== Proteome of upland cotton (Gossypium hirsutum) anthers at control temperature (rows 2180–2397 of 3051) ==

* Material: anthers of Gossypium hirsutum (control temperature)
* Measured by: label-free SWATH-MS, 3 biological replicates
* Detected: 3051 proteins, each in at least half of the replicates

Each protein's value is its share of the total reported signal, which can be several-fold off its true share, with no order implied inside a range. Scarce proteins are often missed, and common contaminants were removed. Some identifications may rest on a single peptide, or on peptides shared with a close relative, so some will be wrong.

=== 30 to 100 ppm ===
* A0A1U8I3I4
* A0A1U8J6E7
* A0A1U8JJ06
* A0A1U8KL46
* A0A1U8KRE8
* A0A1U8N2C7
* A0A1U8N438
* A0A1U8NLG7
* A0A1U8NRE0
* Chlorophyll a-b binding protein, chloroplastic (CBP1) [C1K5C9]
* Elongation factor 1-alpha (EF1A2) [Q3LUM5]
* Trihelix transcription factor (GT1) [A0A218KFA7]
* UTP--glucose-1-phosphate uridylyltransferase (LOC107891001) [A0A1U8I4H5]
* UDP-glucose 6-dehydrogenase (LOC107893665) [A0A1U8IEH9]
* Proteasome subunit alpha type (LOC107897671) [A0A1U8IQH9]
* 60S ribosomal protein L13 (LOC107897848) [A0A1U8ISM4]
* ribose-5-phosphate isomerase (LOC107898141) [A0A1U8ILX8]
* TBCC domain-containing protein 1 (LOC107899760) [A0A1U8IXD9]
* LOW QUALITY PROTEIN: very-long-chain aldehyde decarbonylase CER1 (LOC107900564) [A0A1U8IUE1]
* Alpha-1,4 glucan phosphorylase (LOC107905809) [A0A1U8JCM1]
* CBS domain-containing protein CBSX2, chloroplastic (LOC107908892) [A0A1U8JTR8]
* Phosphoribosylglycinamide formyltransferase, chloroplastic (LOC107910072) [A0A1U8JSQ9]
* Nodal modulator 1 (LOC107910839) [A0A1U8JVF1]
* Glutelin type-B 5 (LOC107912923) [A0A1U8K740]
* Annexin (LOC107915962) [A0A1U8KDP5]
* aminobutyraldehyde dehydrogenase (LOC107924276) [A0A1U8L693]
* Nucleolar protein 56 (LOC107924418) [A0A1U8L6Y1]
* Agmatine deiminase isoform X1 (LOC107926587) [A0A1U8LEE0]
* ribose-5-phosphate isomerase (LOC107926830) [A0A1U8LJ94]
* Malonyl CoA-acyl carrier protein transacylase (LOC107927148) [A0A1U8LG92]
* DNA gyrase subunit A, chloroplastic/mitochondrial (LOC107927581) [A0A1U8LLU7]
* Probable envelope ADP,ATP carrier protein, chloroplastic (LOC107930153) [A0A1U8LVF8]
* Polygalacturonase isoform X1 (LOC107936912) [A0A1U8MHV7]
* Protein BOLA4, chloroplastic/mitochondrial (LOC107937766) [A0A1U8ML21]
* Dynein beta chain, ciliary-like (LOC107938295) [A0A1U8MMZ1]
* Small ubiquitin-related modifier (LOC107943904) [A0A1U8N5W2]
* Cytochrome P450 97B2, chloroplastic (LOC107948065) [A0A1U8NG89]
* Pectate lyase (LOC107951335) [A0A1U8NS74]
* Trafficking protein particle complex subunit 2 (LOC107951349) [A0A1U8NS97]
* Protein AE7 (LOC107954298) [A0A1U8P503]
* Uncharacterized protein At2g39795, mitochondrial (LOC107955141) [A0A1U8P560]
* Probable acetyltransferase NATA1-like (LOC107957379) [A0A1U8PB17]
* Calcium-transporting ATPase 1, endoplasmic reticulum-type (LOC107957974) [A0A1U8PFU6]
* protein-disulfide reductase (LOC107958198) [A0A1U8PE02]
* Uncharacterized protein At2g39795, mitochondrial (LOC107958451) [A0A1U8PHN9]
* Uncharacterized protein isoform X2 (LOC107959573) [A0A1U8PLC8]
* DEAD-box ATP-dependent RNA helicase 53, mitochondrial (LOC107959632) [A0A1U8PLY1]
* Protein CLP1 homolog (LOC107959817) [A0A1U8PJV3]
* KxDL motif-containing protein 1 (LOC107960181) [A0A1U8PNP0]
* Eukaryotic translation initiation factor 4E-1 (LOC107960247) [A0A1U8PLH7]
* SH3 domain-containing protein 3 isoform X2 (LOC107961812) [A0A1U8PQJ6]
* Tubulin alpha chain (TUA12) [A9PL21]

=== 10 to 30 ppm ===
* A0A1U8HQ47
* A0A1U8HUF8
* A0A1U8HWG7
* A0A1U8HWI4
* A0A1U8I3J9
* A0A1U8JTI4
* A0A1U8KAU2
* A0A1U8KVP1
* A0A1U8LI54
* A0A1U8LJS5
* A0A1U8LZ20
* A0A1U8M0H2
* A0A1U8MHT3
* A0A1U8MPM8
* A0A1U8NVE7
* A0A1U8PGL5
* A0A1U8PP22
* ATP synthase subunit beta, chloroplastic (atpB) [H9LIA0]
* Trans-cinnamate 4-monooxygenase (B5LXY0)
* Heat shock protein 90a (HSP90a) [A0A2P0JAG7]
* 17.3 kDa class I heat shock protein-like (LMWHSP7) [K9K3D5]
* Mg-protoporphyrin IX chelatase (LOC107886685) [A0A1U8HQH5]
* NADPH-dependent aldo-keto reductase, chloroplastic (LOC107888724) [A0A1U8HQZ3]
* DnaJ protein homolog (LOC107889230) [A0A1U8HSS2]
* DnaJ protein P58IPK homolog (LOC107891125) [A0A1U8HZ60]
* Transcription initiation factor IIB-2 (LOC107891319) [A0A1U8HZY2]
* PHD finger-like domain-containing protein 5A (LOC107891610) [A0A1U8I119]
* Protein EARLY-RESPONSIVE TO DEHYDRATION 7, chloroplastic (LOC107891922) [A0A1U8I7Z3]
* Glycerol-3-phosphate dehydrogenase [NAD(+)] (LOC107892221) [A0A1U8IAC5]
* Heterogeneous nuclear ribonucleoprotein 1 isoform X1 (LOC107892251) [A0A1U8IAH1]
* Isocitrate dehydrogenase [NADP] (LOC107893548) [A0A1U8ICN3]
* Thiamine biosynthetic bifunctional enzyme TH1, chloroplastic (LOC107894239) [A0A1U8I9V0]
* ATP citrate synthase (LOC107896593) [A0A1U8ILM1]
* Fasciclin-like arabinogalactan protein 14 (LOC107900169) [A0A1U8ITG3]
* Ribulose bisphosphate carboxylase/oxygenase activase, chloroplastic (LOC107900463) [Q308Y6]
* Clathrin heavy chain (LOC107900528) [A0A1U8IZ45]
* Nucleolin 1 (LOC107900963) [A0A1U8J1Z8]
* Synaptotagmin-5 (LOC107901333) [A0A1U8IXB2]
* Plectin isoform X6 (LOC107901788) [A0A1U8J5H0]
* Probable beta-D-xylosidase 6 (LOC107901940) [A0A1U8IZU6]
* Pre-mRNA-splicing factor SPF27 homolog isoform X2 (LOC107902058) [A0A1U8J0D9]
* non-specific serine/threonine protein kinase (LOC107903322) [A0A1U8J3D3]
* LOW QUALITY PROTEIN: proteasome activator subunit 4-like (LOC107903402) [A0A1U8J3L2]
* PLASMODESMATA CALLOSE-BINDING PROTEIN 3 isoform X2 (LOC107903421) [A0A1U8J3N1]
* Protein RETICULATA-RELATED 3, chloroplastic (LOC107903898) [A0A1U8J5G2]
* Protein BTR1 isoform X3 (LOC107904167) [A0A1U8JB94]
* FAS1 domain-containing protein SELMODRAFT_448915 (LOC107904385) [A0A1U8J7A9]
* Long-chain-fatty-acid--CoA ligase (LOC107904465) [A0A1U8JCC9]
* Deoxyuridine 5'-triphosphate nucleotidohydrolase (LOC107905417) [A0A1U8JB47]
* 25.3 kDa vesicle transport protein isoform X1 (LOC107906062) [A0A1U8JJC5]
* Heat shock cognate 70 kDa protein 2 (LOC107906541) [A0A1U8JK57]
* Stromal cell-derived factor 2-like protein (LOC107906839) [A0A1U8JGR9]
* Protein MEMO1 (LOC107906860) [A0A1U8JLB4]
* Uncharacterized protein isoform X1 (LOC107907534) [A0A1U8JJJ2]
* Large ribosomal subunit protein uL1c (LOC107908840) [A0A1U8JMV1]
* mannan endo-1,4-beta-mannosidase (LOC107909288) [A0A1U8JPS6]
* Aldehyde dehydrogenase (LOC107909433) [A0A1U8JQ75]
* Proteasome subunit alpha type (LOC107909466) [A0A1U8JQD5]
* 4-sulfomuconolactone hydrolase (LOC107909546) [A0A1U8JQU7]
* AP-1 complex subunit mu-2 isoform X1 (LOC107909693) [A0A1U8JRD0]
* Histone deacetylase complex subunit SAP18 (LOC107910889) [A0A1U8JVJ1]
* Brefeldin A-inhibited guanine nucleotide-exchange protein 2 (LOC107911917) [A0A1U8K345]
* 60S ribosomal protein L9 (LOC107912018) [A0A1U8JZ27]
* Nuclear transport factor 2 isoform X1 (LOC107912111) [A0A1U8K3U6]
* Uncharacterized protein (LOC107912303) [A0A1U8K4K7]
* Histone chaperone ASF1B (LOC107912764) [A0A1U8K6F8]
* Heat shock 70 kDa protein 14 (LOC107913939) [A0A1U8K6H1]
* Large ribosomal subunit protein uL18c (LOC107913961) [A0A1U8K6Q7]
* Cyclic phosphodiesterase-like (LOC107914246) [A0A1U8KD45]
* Aminopeptidase P1 isoform X3 (LOC107914298) [A0A1U8K841]
* Signal peptide peptidase-like 5 isoform X3 (LOC107914678) [A0A1U8KDY8]
* Methylenetetrahydrofolate reductase (LOC107915116) [A0A1U8KB63]
* Short-chain dehydrogenase/reductase (LOC107915704) [A0A1U8KCW6]
* Major pollen allergen Bet v 1-E (LOC107916021) [A0A1U8KIA5]
* Uncharacterized protein At4g15545 isoform X3 (LOC107916110) [A0A1U8KII5]
* 25.3 kDa vesicle transport protein (LOC107916408) [A0A1U8KF60]
* Germin-like protein (LOC107916671) [A0A1U8KGE9]
* Adenylyl cyclase-associated protein (LOC107919968) [A0A1U8KR46]
* Secretory carrier-associated membrane protein (LOC107920007) [A0A1U8KVB9]
* Cell division protein FtsZ homolog 1, chloroplastic (LOC107920641) [A0A1U8KU08]
* Branched-chain-amino-acid aminotransferase-like protein 1 (LOC107920656) [A0A1U8KTZ9]
* aspartate-semialdehyde dehydrogenase (LOC107920710) [A0A1U8KUB5]
* Cell division protein FtsZ homolog 1, chloroplastic (LOC107922297) [A0A1U8L3W3]
* Uncharacterized protein isoform X2 (LOC107923920) [A0A1U8L8X4]
* Glucosidase II subunit alpha (LOC107923929) [A0A1U8L4R7]
* Plant/T7A14-6 protein (LOC107923977) [A0A1U8L4Z2]
* Proline iminopeptidase (LOC107924414) [A0A1U8L6W5]
* Outer envelope pore protein 37, chloroplastic (LOC107924516) [A0A1U8LAT7]
* Lysine--tRNA ligase (LOC107926317) [A0A1U8LHI7]
* Glutathione S-transferase (LOC107927630) [A0A1U8LI77]
* Momilactone A synthase (LOC107928123) [A0A1U8LJN5]
* Glycine cleavage system H protein (LOC107928653) [A0A1U8LLC0]
* Pre-mRNA-processing factor 19 (LOC107929143) [A0A1U8LS05]
* NAC domain-containing protein 14 isoform X2 (LOC107929553) [A0A1U8LTF0]
* RGG repeats nuclear RNA binding protein A (LOC107929675) [A0A1U8LPZ0]
* Brefeldin A-inhibited guanine nucleotide-exchange protein 5 isoform X2 (LOC107929916) [A0A1U8LU43]
* Thylakoid lumenal 15 kDa protein 1, chloroplastic (LOC107930054) [A0A1U8LUJ8]
* Anthocyanidin synthase (LOC107930062) [Q2QCX4]
* S-adenosylmethionine synthase (LOC107931243) [A0A1U8LVF4]
* beta-fructofuranosidase (LOC107931280) [A0A1U8LVS1]
* Heterogeneous nuclear ribonucleoprotein 1 (LOC107932143) [A0A1U8M200]
* Photosystem II repair protein PSB27-H1, chloroplastic (LOC107932612) [A0A1U8M030]
* Mitochondrial arginine transporter BAC2 isoform X1 (LOC107932637) [A0A1U8M063]
* Phosphomannomutase (LOC107934308) [A0A1U8M5Z2]
* ATP synthase subunit delta, chloroplastic (LOC107936179) [A0A1U8MBY8]
* Phospholipase D (LOC107937367) [A0A1U8MG18]
* Methyltransferase (LOC107937575) [A0A1U8MGM5]
* Benzyl alcohol O-benzoyltransferase (LOC107937814) [A0A1U8MHK2]
* Sucrose nonfermenting 4-like protein isoform X1 (LOC107938296) [A0A1U8MMR7]
* Cytochrome c (LOC107938515) [A0A1U8MNT2]
* inorganic diphosphatase (LOC107940645) [A0A1U8MRX3]
* Coiled-coil-helix-coiled-coil-helix domain-containing protein 10, mitochondrial (LOC107941550) [A0A1U8MYF6]
* L-lactate dehydrogenase (LOC107942082) [A0A1U8N066]
* Pyruvate kinase (LOC107942814) [A0A1U8N2G9]
* Serine/threonine-protein phosphatase 2A 65 kDa regulatory subunit A beta isoform (LOC107943185) [A0A1U8N035]
* acid phosphatase (LOC107943984) [A0A1U8N649]
* Protein SGT1 homolog (LOC107944433) [A0A1U8N3T4]
* Eukaryotic translation initiation factor 4B3 (LOC107945045) [A0A1U8N5X0]
* ATP-dependent Clp protease proteolytic subunit (LOC107945171) [A0A1U8N9S2]
* UDP-N-acetylglucosamine diphosphorylase 2 (LOC107945296) [A0A1U8N6L1]
* Villin-2 (LOC107945380) [A0A1U8NAA4]
* Eukaryotic translation initiation factor 4G isoform X2 (LOC107945584) [A0A1U8NBE0]
* Pyruvate kinase (LOC107945865) [A0A1U8NCE5]
* DNA damage-repair/toleration protein DRT102 (LOC107945978) [A0A1U8N9I9]
* ATP-dependent Clp protease proteolytic subunit (LOC107946002) [A0A1U8N9L9]
* Protein decapping 5 isoform X2 (LOC107946459) [A0A1U8NEK1]
* Poly(U)-specific endoribonuclease-A (LOC107946708) [A0A1U8NF87]
* Probable ATP synthase 24 kDa subunit, mitochondrial (LOC107946977) [A0A1U8ND91]
* Molybdate-anion transporter (LOC107947204) [A0A1U8NE33]
* Protein HLB1 isoform X1 (LOC107948140) [A0A1U8NJ96]
* cAMP-regulated phosphoprotein 19-related protein (LOC107948607) [A0A1U8NIK5]
* Copper-transporting ATPase PAA1, chloroplastic (LOC107949134) [A0A1U8NJT8]
* KH domain-containing protein At4g18375-like (LOC107949178) [A0A1U8NN79]
* phosphopyruvate hydratase (LOC107949751) [A0A1U8NLV2]
* ATP-dependent 6-phosphofructokinase (LOC107949993) [A0A1U8NQJ1]
* Eukaryotic translation initiation factor 3 subunit G (LOC107950247) [A0A1U8NR51]
* Eukaryotic translation initiation factor 3 subunit G (LOC107950321) [A0A1U8NRD0]
* Protein transport protein SEC31 homolog B (LOC107950735) [A0A1U8NSW0]
* Exocyst complex component SEC5 (LOC107951622) [A0A1U8NTN9]
* 2-C-methyl-D-erythritol 2,4-cyclodiphosphate synthase (LOC107952123) [A0A1U8NY29]
* pyridoxal 5'-phosphate synthase (LOC107952967) [A0A1U8P002]
* Scopoletin glucosyltransferase (LOC107953382) [A0A1U8P1E7]
* Monocopper oxidase-like protein SKS1 (LOC107953643) [A0A1U8P2B3]
* Single-stranded DNA-binding protein (LOC107953645) [A0A1U8NZW3]
* Subtilisin-like protease SBT5.3 (LOC107954997) [A0A1U8P7A4]
* Heat shock 70 kDa protein 17 (LOC107955358) [A0A1U8P8P6]
* Glucose-1-phosphate adenylyltransferase (LOC107955363) [A0A1U8P5W6]
* Quinone oxidoreductase-like protein 2 homolog (LOC107957459) [A0A1U8PDW5]
* adenylate kinase (LOC107957472) [A0A1U8PBA7]
* Patellin-3 (LOC107957498) [A0A1U8PDZ4]
* Rieske domain-containing protein (LOC107957639) [A0A1U8PBV8]
* Probable proteasome inhibitor (LOC107957994) [A0A1U8PD48]
* Tubulin beta chain (LOC107958226) [B1PBW2]
* Plant UBX domain-containing protein 4 (LOC107958296) [A0A1U8PH26]
* Vacuolar protein sorting-associated protein 32 homolog 2-like (LOC107958732) [A0A1U8PIN2]
* DUF985 domain-containing protein (LOC107958841) [A0A1U8PJ39]
* Clathrin interactor EPSIN 1 (LOC107959489) [A0A1U8PLH6]
* Universal stress protein A-like protein (LOC107959854) [A0A1U8PJZ8]
* Chaperone protein dnaJ 15 (LOC107959928) [A0A1U8PK63]
* 60S acidic ribosomal protein P0 (LOC107960342) [A0A1U8PLU2]
* Dirigent protein (LOC107961205) [A0A1U8PNZ1]
* Chaperone protein ClpB4, mitochondrial isoform X1 (LOC107961684) [A0A1U8PSJ6]
* Methyltransferase FkbM domain-containing protein (LOC107962618) [A0A1U8PTU8]
* ABC transporter F family member 1 (LOC107963909) [A0A1U8Q016]
* Lipid transfer protein (LTP4) [A0A385CHL9]
* Mitogen-activated protein kinase (MPK18) [A0A0A7R547]